## SMTNL1 – Smoothelin-like protein 1, Homo sapiens [A8MU46]

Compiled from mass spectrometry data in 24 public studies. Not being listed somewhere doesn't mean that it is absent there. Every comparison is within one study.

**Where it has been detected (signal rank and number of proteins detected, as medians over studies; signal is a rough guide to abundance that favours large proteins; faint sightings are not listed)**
  soleus muscle [#280 of 4700 (2 studies, 220 to 340)]
  type 2 skeletal muscle fibers [#210 of 1900 (1 study)]
  type 1 skeletal muscle fibers [#220 of 1900 (1 study)]
  skeletal muscle fibers [#430 of 2400 (5 studies, 300 to 600)]
  skeletal muscle [#490 of 2000 (16 studies, middle half 440 to 530)]
  muscle-tendon tissue [#710 of 3000 (1 study)]
  temporal lobe [#1100 of 3800 (1 study)]

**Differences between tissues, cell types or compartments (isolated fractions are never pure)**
  type II vs type I fibers, before training — Homo sapiens skeletal muscle — 1.5x lower (n=12)